== MSH2 – DNA mismatch repair protein, Gallus gallus ==

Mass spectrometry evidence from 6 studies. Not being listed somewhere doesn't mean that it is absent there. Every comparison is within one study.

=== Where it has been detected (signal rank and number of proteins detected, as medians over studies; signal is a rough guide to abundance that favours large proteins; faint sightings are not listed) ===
• bursa of Fabricius (Gallus gallus with Reticuloendotheliosis virus) | rank 210 of 5600 (1 study)
• DT40 cells | rank 410 of 5100 (2 studies, 400 to 430)
• midbrain | rank 770 of 5800 (1 study)
• chondrogenic micromass culture | rank 1000 of 5900 (1 study)
• brain | rank 2900 of 6300 (1 study)

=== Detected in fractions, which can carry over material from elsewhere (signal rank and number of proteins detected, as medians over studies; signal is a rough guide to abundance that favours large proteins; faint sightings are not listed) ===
• DT40 cells, chromatin | rank 270 of 4200 (1 study)

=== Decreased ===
• day 15 vs day 1 of chondrogenic culture, in chondrogenic micromass cultures from chicken embryonic limb bud chondroprogenitor cells: 5.4x (n=3)
• day 6 vs day 1 of chondrogenic culture, in chondrogenic micromass cultures from chicken embryonic limb bud chondroprogenitor cells: 2.1x (n=3)